MIF21.13, Rrp15p protein, Arabidopsis thaliana [B3H5R1]

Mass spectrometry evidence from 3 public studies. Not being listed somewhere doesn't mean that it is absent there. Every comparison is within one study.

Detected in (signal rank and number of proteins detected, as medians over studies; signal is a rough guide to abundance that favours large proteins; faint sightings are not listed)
whole plant [#3000 of 10000 (1 study)]
mature pollen [#2100 of 3700 (1 study)]

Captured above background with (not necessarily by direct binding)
SPL-GFP anti-GFP pull-down vs input [anti-GFP pull-downs from nuclear extracts of induced inflorescences of Arabidopsis thaliana pSPL:SPL-GFP pAP1:AP1-GR ap1 cal plants at 9 days after induction vs nuclear extracts of induced inflorescences of Arabidopsis thaliana pSPL:SPL-GFP pAP1:AP1-GR ap1 cal plants at 9 days after induction]: 9.9x (n=4)